Chaetomium thermophilum CTHT_0008710 Acetolactate synthase small subunit-like protein

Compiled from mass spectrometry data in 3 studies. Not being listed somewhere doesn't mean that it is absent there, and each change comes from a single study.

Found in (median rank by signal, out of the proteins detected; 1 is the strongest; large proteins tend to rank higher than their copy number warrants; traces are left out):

cultured cells  #390 of 5000 (1 study)
mycelium  #620 of 3700 (1 study)

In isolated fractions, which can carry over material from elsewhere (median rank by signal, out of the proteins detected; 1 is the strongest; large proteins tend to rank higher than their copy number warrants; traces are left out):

cultured cells, high-molecular-weight SEC fractions  #380 of 3000 (1 study)